# Yersinia pestis 1,4-alpha-glucan branching enzyme GlgB (glgB)

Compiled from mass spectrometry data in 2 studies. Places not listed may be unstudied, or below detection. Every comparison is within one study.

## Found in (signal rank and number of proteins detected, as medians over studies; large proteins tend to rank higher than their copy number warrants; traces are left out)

* cultured cells	rank 480 of 1600 (1 study)

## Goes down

* hdfR deletion vs wild type, grown at 21 °C, in Yersinia pestis KIM10+ grown in LB broth at 21 °C to mid-exponential phase: 2.2-fold (n=5)
* hdfR deletion vs wild type, grown at 37 °C, in Yersinia pestis KIM10+ grown in LB broth at 37 °C to mid-exponential phase: 2-fold (n=5)